**Lipid species in human A549 lung adenocarcinoma cells grown in 20% versus 10% fetal bovine serum**

A549 non-small cell lung cancer cells were cultured for 24 hours in high-glucose DMEM with either 20% or the standard 10% fetal bovine serum, with 13C-glucose or 13C-serine tracers present. Serum is the main external source of fatty acids and lipoprotein lipids for cultured cells. Lipids were quantified by LC-MS against internal standards and normalised to protein.

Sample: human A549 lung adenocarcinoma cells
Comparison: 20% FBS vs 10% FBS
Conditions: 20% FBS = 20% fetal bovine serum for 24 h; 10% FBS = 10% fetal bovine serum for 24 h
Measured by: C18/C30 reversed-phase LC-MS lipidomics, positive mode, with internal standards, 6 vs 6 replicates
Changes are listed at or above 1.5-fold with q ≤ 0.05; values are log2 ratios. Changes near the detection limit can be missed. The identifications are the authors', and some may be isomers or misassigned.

Of 112 compounds compared, 13 were higher and none lower in “20% FBS” than in “10% FBS”.

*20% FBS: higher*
TG 56:5: +1.5, 6/6 agree
TG 54:5: +1.5, 6/6 agree
TG 58:5: +1.5, 6/6 agree
TG 58:6: +1.3, 6/6 agree
TG 56:6: +1.2, 6/6 agree
TG 60:6: +1.2, 6/6 agree
TG 58:7: +1.1, 6/6 agree
TG 60:8: +1.0, 6/6 agree
TG 60:7: +0.9, 6/6 agree
TG 58:8: +0.9, 6/6 agree
TG 56:7: +0.8, 6/6 agree
TG 56:8: +0.8, 6/6 agree
TG 52:3: +0.8, 6/6 agree

All of the lipids found to rise are triglycerides, and nearly all carry five or more double bonds across their chains, such as TG 56:5, TG 54:5 and TG 58:6. This points to extra serum-derived polyunsaturated fatty acids being stored in neutral lipid.